Undecaprenyl-phosphate 4-deoxy-4-formamido-L-arabinose transferase (arnC), Escherichia coli

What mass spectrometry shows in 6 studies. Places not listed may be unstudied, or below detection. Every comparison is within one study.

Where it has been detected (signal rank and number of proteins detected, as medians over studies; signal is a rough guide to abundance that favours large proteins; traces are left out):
• cultured cells (Escherichia coli with Piromyces finnis) | #470 of 1600 (1 study)
• biofilm | #1400 of 2500 (1 study)

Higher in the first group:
• fur ryhB double deletion vs wild type, anaerobic growth [Escherichia coli K-12 MG1655 cells grown in MOPS glucose minimal medium]: 1.9x (n=3)
• cystobactamid-resistant mutant vs wild type [Escherichia coli clinical isolate 1 cultured to early stationary phase]: 1.6x (n=4)
• cystobactamid-resistant mutant vs wild type [Escherichia coli clinical isolate 2 cultured to early stationary phase]: 2.8x (n=4)

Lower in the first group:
• hfq deletion vs wild type [Escherichia coli K-12 MG1655 cells grown in Gutnick minimal medium and nitrogen-starved for 24 h]: 2.1x (n=3)
• corramycin (0.125x MIC) vs DMSO [Escherichia coli ATCC 25922 cells grown in LB to early stationary phase]: 2.1x (n=4)